Danio rerio vtg5 (Vitellogenin 5 precursor)

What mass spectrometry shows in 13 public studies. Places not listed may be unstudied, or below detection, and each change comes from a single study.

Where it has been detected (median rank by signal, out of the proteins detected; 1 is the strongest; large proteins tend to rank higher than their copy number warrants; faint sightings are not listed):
- embryo — no. 3 of 1500 (3 studies, 3 to 17)
- atrium — no. 280 of 5300 (1 study)
- liver — no. 370 of 5200 (1 study)
- heart — no. 190 of 1200 (1 study)
- ventricle — no. 390 of 5000 (1 study)
- eye — no. 320 of 1700 (2 studies, 130 to 510)
- endothelial cells — no. 360 of 2000 (1 study)
- heart atrium — no. 370 of 830 (1 study)
- larval trunk — no. 1100 of 5700 (1 study)
- testis — no. 560 of 1100 (1 study)
- larva — no. 730 of 1300 (1 study)